# Spidr – DNA repair-scaffolding protein in Mus musculus

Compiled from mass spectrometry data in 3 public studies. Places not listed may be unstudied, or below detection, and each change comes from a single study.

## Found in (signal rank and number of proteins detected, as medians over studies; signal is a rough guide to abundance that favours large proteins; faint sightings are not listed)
• colon  #4900 of 8800 (1 study)

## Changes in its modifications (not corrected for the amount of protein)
• S80 phosphorylation (Q8BGX7): JAK2 V617F vs wild-type JAK2, both untreated [mouse Ba/F3 pro-B cells expressing JAK2]: 2.2x lower (n=4)
• S80 phosphorylation (Q8BGX7): Fgfr2 lacking exon 18 overexpression vs GFP [mouse NMuMG mammary epithelial cells stably expressing the indicated construct]: 1.8x lower (n=4)
• S80 phosphorylation (Q8BGX7): Fgfr2 lacking exon 18 fused to Bicc1 vs full-length Fgfr2 fused to Bicc1 [mouse NMuMG mammary epithelial cells stably expressing the indicated construct]: 1.6x lower (n=3)